== Myristic acid ==

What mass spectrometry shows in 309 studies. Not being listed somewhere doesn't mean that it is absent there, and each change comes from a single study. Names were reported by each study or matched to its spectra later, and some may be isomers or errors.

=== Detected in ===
- blood plasma (Homo sapiens) | 49 studies
- blood serum (Mus musculus) | 24 studies
- blood serum (Homo sapiens) | 23 studies
- liver (Mus musculus) | 16 studies
- blood plasma (Mus musculus) | 16 studies
- feces (Homo sapiens) | 11 studies
- feces (Mus musculus) | 8 studies
- cecal contents (Mus musculus) | 7 studies
- heart (Mus musculus) | 6 studies
- cultured cells (Escherichia coli) | 5 studies
- lung (Mus musculus) | 5 studies
- bone marrow-derived macrophages (Mus musculus) | 5 studies
- saliva (Homo sapiens) | 4 studies
- blood (Homo sapiens) | 4 studies
- kidney (Mus musculus) | 4 studies
- gastrocnemius muscle (Mus musculus) | 4 studies
- skeletal muscle (Bos taurus) | 3 studies
- cerebrospinal fluid (Homo sapiens) | 3 studies
- skeletal muscle (Mus musculus) | 3 studies
- brain (Mus musculus) | 3 studies
- colon (Mus musculus) | 3 studies
- blood plasma (Rattus norvegicus) | 3 studies
- liver (Rattus norvegicus) | 3 studies
- cultured cells (Saccharomyces cerevisiae) | 3 studies
- feces (microbial community with Homo sapiens) | 3 studies
- leaf (Arabidopsis thaliana) | 2 studies
- whole animal (Caenorhabditis elegans) | 2 studies
- whole body (Drosophila melanogaster) | 2 studies
- head (Drosophila melanogaster) | 2 studies
- MDA-MB-468 cells (Homo sapiens) | 2 studies
- fibroblasts (Homo sapiens) | 2 studies
- induced neurons (Homo sapiens) | 2 studies
- PC-3 cells (Homo sapiens) | 2 studies
- breast milk (Homo sapiens) | 2 studies
- liver (Homo sapiens) | 2 studies
- platelets (Homo sapiens) | 2 studies
- A375 cells (Homo sapiens) | 2 studies
- MDA-MB-231 cells (Homo sapiens) | 2 studies
- soleus muscle (Mus musculus) | 2 studies
- blood (Mus musculus) | 2 studies
- CD8+ T cells (Mus musculus) | 2 studies
- red blood cells (Mus musculus) | 2 studies
- spleen (Mus musculus) | 2 studies
- cecum (Mus musculus) | 2 studies
- hippocampus (Mus musculus) | 2 studies
- colon contents (Mus musculus) | 2 studies
- cultured cells (Acinetobacter johnsonii) | 1 study
- cultured cells (Acinetobacter radioresistens) | 1 study
- eggs (Aedes albopictus) | 1 study
- bulb (Allium sativum) | 1 study
- seedling shoots (Arabidopsis thaliana) | 1 study
- inflorescence (Arabidopsis thaliana) | 1 study
- root (Arabidopsis thaliana) | 1 study
- cultured cells (Auxenochlorella protothecoides) | 1 study
- blood serum (Bos indicus) | 1 study
- blood plasma (Bos taurus) | 1 study
- uterine fluid (Bos taurus) | 1 study
- cultured cells (Breviolum minutum) | 1 study
- duodenum (Canis lupus familiaris) | 1 study
- ileum (Canis lupus familiaris) | 1 study
- colon (Canis lupus familiaris) | 1 study
- rectum (Canis lupus familiaris) | 1 study
- MDCK cells (Canis lupus familiaris) | 1 study
- whole larvae (Centroptilum triangulifer) | 1 study
- cultured cells (Chlamydomonas reinhardtii) | 1 study
- mother bulb (Corydalis yanhusuo) | 1 study
- son bulb (Corydalis yanhusuo) | 1 study
- larva (Danio rerio) | 1 study
- embryo (Danio rerio) | 1 study
- whole body (Drosophila pseudoobscura) | 1 study
- whole body (Drosophila sechellia) | 1 study
- whole body (Drosophila simulans) | 1 study
- cultured cells (Eggerthella lenta) | 1 study
- feces (Felis catus) | 1 study
- fruit (Fragaria x ananassa) | 1 study
- cultured cells (Fusobacterium nucleatum) | 1 study
- pancreas (Homo sapiens) | 1 study
- breast (Homo sapiens) | 1 study
- scalp (Homo sapiens) | 1 study
- armpit skin surface (Homo sapiens) | 1 study
- urine (Homo sapiens) | 1 study
- keratinocytes (Homo sapiens) | 1 study
- melanoma cells (Homo sapiens) | 1 study
- sputum (Homo sapiens) | 1 study
- pancreatic cyst fluid (Homo sapiens) | 1 study
- BeWo cells (Homo sapiens) | 1 study
- pluripotent stem cells (Homo sapiens) | 1 study
- prostate (Homo sapiens) | 1 study
- muscle (Homo sapiens) | 1 study
- skeletal muscle (Homo sapiens) | 1 study
- cord blood plasma (Homo sapiens) | 1 study
- K562 cells (Homo sapiens) | 1 study
- blood serum (Homo sapiens with Plasmodium falciparum) | 1 study
- feces (Homo sapiens with microbial community) | 1 study
- jejunum lumen (Homo sapiens) | 1 study
- intestinal lumen (Homo sapiens) | 1 study
- stool (Homo sapiens) | 1 study
- thyroid (Homo sapiens) | 1 study
- hPSC-derived Schwann cells (Homo sapiens) | 1 study
- fallopian tube epithelial cells (Homo sapiens) | 1 study
- ovarian cancer cells (Homo sapiens) | 1 study
- BIN-67 cells (Homo sapiens) | 1 study
- amniotic fluid (Homo sapiens) | 1 study
- colorectal cancer cells (Homo sapiens) | 1 study
- rectal tumor (Homo sapiens) | 1 study
- CD8 CAR-T cells (Homo sapiens) | 1 study
- U2OS cells (Homo sapiens) | 1 study
- BT-474 cells (Homo sapiens) | 1 study
- CAL-120 cells (Homo sapiens) | 1 study
- HCC1806 cells (Homo sapiens) | 1 study
- Hs 578T cells (Homo sapiens) | 1 study
- MCF7 cells (Homo sapiens) | 1 study
- SUM159PT cells (Homo sapiens) | 1 study
- colorectal tumor (Homo sapiens) | 1 study
- HEK293 cells (Homo sapiens) | 1 study
- monocytes (Homo sapiens) | 1 study
- A375-VR cells (Homo sapiens) | 1 study
- HEK293T cells (Homo sapiens) | 1 study
- red blood cells (Homo sapiens) | 1 study
- red blood cells (Homo sapiens with Babesia divergens) | 1 study
- natural killer cells (Homo sapiens) | 1 study
- IMR-90 cells (Homo sapiens) | 1 study
- clear cell renal cell carcinoma (Homo sapiens) | 1 study
- kidney (Homo sapiens) | 1 study
- leaf (Lactuca sativa) | 1 study
- fruit (Malus domestica) | 1 study
- pupa (Megachile rotundata) | 1 study
- brain (Mesocricetus auratus) | 1 study
- juvenile (Metacarcinus magister) | 1 study
- juvenile whole animal (Metacarcinus magister) | 1 study
- blood plasma (Mirounga angustirostris) | 1 study
- RAW264.7 cells (Mus musculus) | 1 study
- bone marrow (Mus musculus) | 1 study
- intestine (Mus musculus) | 1 study
- hindbrain (Mus musculus) | 1 study
- glioblastoma neurospheres (Mus musculus) | 1 study
- placenta (Mus musculus) | 1 study
- spinal cord (Mus musculus) | 1 study
- cecal contents (Mus musculus with Clostridioides difficile) | 1 study
- blood serum (Mus musculus with Pseudomonas aeruginosa) | 1 study
- kidney cortex (Mus musculus) | 1 study
- small intestine contents (Mus musculus) | 1 study
- cecal contents (Mus musculus with Clostridium sporogenes) | 1 study
- feces (Mus musculus with Clostridium sporogenes) | 1 study
- urine (Mus musculus) | 1 study
- soft tissue sarcoma (Mus musculus) | 1 study
- cecal contents (Mus musculus with Bacteroides thetaiotaomicron with Clostridium sporogenes with Escherichia coli) | 1 study
- cecal contents (Mus musculus with Bacteroides thetaiotaomicron with Clostridium sporogenes with Escherichia coli with Clostridioides difficile) | 1 study
- NIH-3T3 cells (Mus musculus) | 1 study
- blood plasma (Mus musculus with Plasmodium chabaudi) | 1 study
- duodenum (Mus musculus) | 1 study
- skeletal muscle (tibialis anterior) (Mus musculus) | 1 study
- skeletal muscle (upper arm) (Mus musculus) | 1 study
- 4T1 cells (Mus musculus) | 1 study
- cecum (Mus musculus with Escherichia coli) | 1 study
- Fh1fl/fl cells (Mus musculus) | 1 study
- Fh1-/- cells (Mus musculus) | 1 study
- alveolar macrophages (Mus musculus) | 1 study
- hypothalamus neurons (Mus musculus) | 1 study
- blood CD8+ T cells (Mus musculus) | 1 study
- spleen and lymph node CD8+ T cells (Mus musculus) | 1 study
- peripheral blood mononuclear cells (Mus musculus) | 1 study
- spleen macrophages (Mus musculus) | 1 study
- liver macrophages (Mus musculus) | 1 study
- cultured kidney cells (Mus musculus) | 1 study
- brainstem (Mus musculus) | 1 study
- small intestine (Mus musculus) | 1 study
- colon mucosa (Mus musculus) | 1 study
- extraocular muscle (Mus musculus) | 1 study
- quadriceps muscle (Mus musculus) | 1 study
- CAR-T cells (Mus musculus) | 1 study
- CD8 CAR-T cells (Mus musculus) | 1 study
- stomach contents (Mus musculus) | 1 study
- proximal small intestine contents (Mus musculus) | 1 study
- mid small intestine contents (Mus musculus) | 1 study
- distal small intestine contents (Mus musculus) | 1 study
- cecal contents (Mus musculus with Tritrichomonas musculis) | 1 study
- cecum (Mus musculus with Tritrichomonas musculis) | 1 study
- blood serum (Mus musculus with Tritrichomonas musculis) | 1 study
- MC38 tumor (Mus musculus) | 1 study
- feces (Mus musculus with Limosilactobacillus reuteri) | 1 study
- bone marrow-derived macrophages (Mus musculus with Escherichia coli) | 1 study
- extensor digitorum longus muscle (Mus musculus) | 1 study
- MPNST cell lines (Mus musculus) | 1 study
- natural killer cells (Mus musculus) | 1 study
- leaf (Ocimum basilicum) | 1 study
- caryopsis (Oryza sativa) | 1 study
- leaf (Panicum maximum) | 1 study
- cultured cells (Porphyromonas gingivalis) | 1 study
- duodenum (Rattus norvegicus) | 1 study
- ileum (Rattus norvegicus) | 1 study
- placenta (Rattus norvegicus) | 1 study
- amniotic fluid (Rattus norvegicus) | 1 study
- heart (Rattus norvegicus) | 1 study
- blood serum (Rattus norvegicus) | 1 study
- right ventricle (Rattus norvegicus) | 1 study
- H9c2 cells (Rattus norvegicus) | 1 study
- esophageal epithelium (Rattus norvegicus) | 1 study
- lung (Rattus norvegicus) | 1 study
- cerebral cortex (Rattus norvegicus) | 1 study
- cultured cells (Salmonella enterica) | 1 study
- cultured cells (Salmonella enterica subsp. enterica serovar Typhimurium) | 1 study
- fruit (Solanum lycopersicum) | 1 study
- cultured cells (Streptococcus gordonii) | 1 study
- cultured cells (Streptococcus mutans) | 1 study
- cultured cells (Streptococcus oralis) | 1 study
- feces (Sus scrofa) | 1 study
- feces (Sus scrofa with Escherichia coli) | 1 study
- cultured cells (Symbiodinium microadriaticum) | 1 study
- cultured cells (Synechococcus elongatus) | 1 study
- cultured cells (Synechococcus sp. PCC 7002) | 1 study
- blood plasma (Tamiasciurus hudsonicus) | 1 study
- root (Thesium chinense) | 1 study
- cultured cells (Toxoplasma gondii) | 1 study
- tachyzoites (Toxoplasma gondii) | 1 study
- cultured cells (Trypanosoma brucei brucei) | 1 study
- tadpole (Xenopus tropicalis) | 1 study
- anther (Zea mays) | 1 study
- feces (microbial community with Canis lupus familiaris) | 1 study
- feces (microbial community with Mus musculus) | 1 study
- stool culture (microbial community) | 1 study

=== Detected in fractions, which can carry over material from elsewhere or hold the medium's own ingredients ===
- skeletal muscle, mitochondrial matrix (Mus musculus) | 2 studies
- skeletal muscle, extramitochondrial buffer (Mus musculus) | 2 studies
- cultured cells, culture medium (Acinetobacter johnsonii) | 1 study
- cultured cells, culture medium (Acinetobacter radioresistens) | 1 study
- cultured cells, culture medium (Escherichia coli) | 1 study
- BeWo cells, culture medium (Homo sapiens) | 1 study
- BT-474 cells, culture medium (Homo sapiens) | 1 study
- erythrocyte culture medium, culture medium (Homo sapiens) | 1 study
- erythrocyte culture medium, culture medium (Homo sapiens with Babesia divergens) | 1 study
- frontal cortex, extracellular vesicles (Homo sapiens) | 1 study
- skeletal muscle, mitochondria (Mus musculus) | 1 study
- spinal cord, myelin (Mus musculus) | 1 study
- endothelial cells, extracellular vesicles (Mus musculus) | 1 study
- reactor water, culture medium (microbial community) | 1 study

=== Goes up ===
- immediately after moderate-intensity exercise vs before exercise, in blood plasma of untrained adult men in the moderate-intensity exercise arm: 1.8-fold (n=9)
- 3 h after moderate-intensity exercise vs before exercise, in blood plasma of untrained adult men in the moderate-intensity exercise arm: 3.7-fold (n=9)
- 3 h after sprint-interval exercise vs before exercise, in blood plasma of untrained adult men in the sprint-interval exercise arm: 3.3-fold (n=10)
- 4 days after weaning vs at weaning, in temperamental female calves, in serum of Brahman calves: 2.2-fold (n=5)
- 4 h fast vs fed, SIRT1 overexpression, in serum of 15-month-old male mice: 2-fold (n=7)
- 4 h fast vs fed, SIRT6 overexpression, in serum of 15-month-old male mice: 1.7-fold (n=6)
- immediately after race walk vs before race walk, in serum of male student race-walking athletes: 2.4-fold (n=19)
- LPS + IFN-gamma (18 h) vs untreated, in Hif1a knockout cells, in bone marrow-derived macrophages from mice: 2.1-fold (n=4)
- LPS priming and ATP stimulation vs untreated, in bone marrow-derived macrophages from mice, cultured with L929-conditioned medium: 5.1-fold (n=4)
- 5 uM TVB-3166 vs untreated, in human BT-474 breast cancer cells: 1.7-fold (n=3)
- 20 µM rotenone vs untreated (24 h), in human BT-474 breast cancer cells: 1.6-fold (n=3)
- 10 µM Fasnall vs vehicle, in human BT-474 breast cancer cells: 1.6-fold (n=3)
- 20 µM Fasnall vs vehicle, in human BT-474 breast cancer cells: 2.2-fold (n=3)
- 40 µM Fasnall vs vehicle, in human BT-474 breast cancer cells: 2.7-fold (n=3)
- 40 uM Fasnall vs untreated, in human BT-474 breast cancer cells (intracellular metabolites): 1.9-fold (n=3)
- 30 h after C. difficile challenge vs before challenge, in cecal content of cefoperazone-treated adult C57BL/6 mice: 1.8-fold (n=7)
- EPA-FFA vs control diet, in tumor-adjacent normal colon of male F344 Pirc rats: 3-fold (n=7)
- VISA mutant 2 vs parent strain MM66, in cells of Staphylococcus aureus hVISA strain MM66: quantified only in VISA2 (n=3)
- VISA mutant 3 vs parent strain MM66, in cells of Staphylococcus aureus hVISA strain MM66: quantified only in VISA3 (n=3)
- 48 h vs 6 h of growth in CHG medium, in anaerobic liquid cultures of Fusobacterium nucleatum (cells and medium): 3-fold (n=3)
- 48 h vs 6 h of growth in Mega medium, in anaerobic liquid cultures of Fusobacterium nucleatum (cells and medium): 8.1-fold (n=3)
- clindamycin with placebo (end of 21-day treatment) vs baseline, in feces of healthy adult domestic shorthair research cats: 2.4-fold (n=4)
- exclusive enteral nutrition diet vs omnivore diet, in stool of healthy adult volunteers: 2.3-fold (n=10)
- age 2 months vs birth, in feces of infants and young children: 1.9-fold (n=40)
- db/db vs WT, both exposed to room air, in lungs of 10-week-old female db/db mice vs lungs of 10-week-old female WT C57BL/6J mice: 1.8-fold (n=8)
- homocysteine medium (48 h) vs methionine medium, in human MDA-MB-468 breast cancer cells: 1.5-fold (n=4)
- high cholesterol/high fat diet vs normal diet, both wild type, in thioglycollate-elicited peritoneal macrophages of male mice: 2.7-fold (n=9)
- high cholesterol/high fat diet vs normal diet, both Ldlr knockout, in thioglycollate-elicited peritoneal macrophages of male mice: 3.4-fold (n=9)
- Ldlr knockout vs wild type, both on high cholesterol/high fat diet, in thioglycollate-elicited peritoneal macrophages of male mice: 1.6-fold (n=9)
- rotenone and malonate added to 9 uM palmitate vs 9 uM palmitate alone, both at 20 min, in extramitochondrial buffer of isolated skeletal muscle mitochondria from C57BL/6J mice: 1.7-fold (n=5)
- pasture-finished vs grain-finished, in cooked pectoralis profundus muscle of Black Angus cattle: 1.7-fold (n=18)
- 7 Gy irradiation vs not irradiated, both iron-infused, in spleen of mice: 2.2-fold (n=5)

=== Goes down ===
- 30 min vs 0 min of insulin infusion, early fasting, in blood plasma of fasting northern elephant seals: 2.6-fold (n=5)
- 60 min vs 0 min of insulin infusion, late fasting, in blood plasma of fasting northern elephant seals: 3.5-fold (n=4)
- acarbose vs control, in plasma of mice: 2.2-fold (n=13)
- low-dose glucagon infusion 4 h vs before infusion, in blood plasma of healthy adults with overweight or obesity: 2.5-fold (n=11)
- high-dose glucagon infusion 4 h vs before infusion, in blood plasma of healthy adults with overweight or obesity: 3.1-fold (n=10)
- high-dose TP-252 vs control diet, in blood plasma of male F344 Pirc rats: 2-fold (n=7)
- high-dose TP-252 plus naproxen vs control diet, in blood plasma of male F344 Pirc rats: 2-fold (n=7)
- high-fat diet vs control diet, in wild-type mice, in plasma of male and female mice: 1.6-fold (n=10)
- high-fat diet vs control diet, in Dp16 mice, in plasma of male and female mice: 1.7-fold (n=10)
- 200 nM GSK2194069 vs vehicle control, in human BT-474 breast cancer cells: 1.7-fold (n=3)
- 500 nM GSK2194069 vs vehicle control, in human BT-474 breast cancer cells: 1.6-fold (n=3)
- vancomycin vs placebo, both on high-fat diet, in cecal contents of 129S1/SvImJ mice: 4.3-fold (n=4)
- 11 Gy irradiation vs not irradiated, both after saline infusion, in colon of mice: 2.4-fold (n=4)
- LPM virulence-inducing medium (4 h) vs LB rich medium, in Salmonella Typhimurium ATCC 14028 cells grown in Luria-Bertani medium: 2.8-fold (n=3)
- GSH1 deletion vs wild type, in Saccharomyces cerevisiae cells grown in synthetic complete medium: 1.5-fold (n=5)
- clindamycin with placebo (days 26-28) vs baseline, in feces of healthy adult domestic shorthair cats: 1.7-fold (n=8)
- day 6 vs day -1 in sham-dosed controls, in feces of weaned piglets: 7.5-fold (n=4)
- specific-pathogen-free microbiota vs germ-free, in feces of adult C57BL/6 mice: 2.1-fold (n=6)
- allogeneic bone marrow transplant vs naive, in intestine of adult mice: 2.6-fold (n=4)
- postnatal day 90 vs postnatal day 21, in wild type, in purified myelin from spinal cord of mice: 3-fold (n=5)